Title: Gallus gallus LSM14B (Uncharacterized protein)

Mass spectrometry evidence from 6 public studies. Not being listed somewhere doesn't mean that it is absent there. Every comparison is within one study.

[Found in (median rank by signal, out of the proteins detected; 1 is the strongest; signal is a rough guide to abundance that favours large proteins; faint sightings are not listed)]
  midbrain  rank 1100 of 5800 (1 study)
  DT40 cells  rank 2000 of 5100 (2 studies)
  bursa of Fabricius (Gallus gallus with Reticuloendotheliosis virus)  rank 3300 of 5600 (1 study)
  brain  rank 3600 of 6300 (1 study)
  chondrogenic micromass culture  rank 3600 of 5900 (1 study)

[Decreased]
  chondrogenic micromass cultures from chicken embryonic limb bud chondroprogenitor cells | day 15 vs day 1 of chondrogenic culture | 2.1x (n=3)
  chondrogenic micromass cultures from chicken embryonic limb bud chondroprogenitor cells | day 6 vs day 1 of chondrogenic culture | quantified only in Day 1 (n=3)